# ATP6AP1 (Uncharacterized protein) in Gallus gallus

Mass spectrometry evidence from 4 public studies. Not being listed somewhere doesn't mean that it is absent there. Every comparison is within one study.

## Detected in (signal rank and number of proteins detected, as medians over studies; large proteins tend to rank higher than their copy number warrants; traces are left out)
- brain: #2700 of 6300 (1 study)
- DT40 cells: #2300 of 4100 (1 study)

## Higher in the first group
- day 15 vs day 1 of chondrogenic culture, in chondrogenic micromass cultures from chicken embryonic limb bud chondroprogenitor cells: 6.9× (n=3)
- day 6 vs day 1 of chondrogenic culture, in chondrogenic micromass cultures from chicken embryonic limb bud chondroprogenitor cells: 1.8× (n=3)

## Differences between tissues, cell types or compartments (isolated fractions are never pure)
- migrasomes (collagen) vs cell body, in Gallus gallus embryo cells: 2.6× higher (n=3)
- migrasomes (trypsin) vs cell body, in Gallus gallus embryo cells: 2× higher (n=2)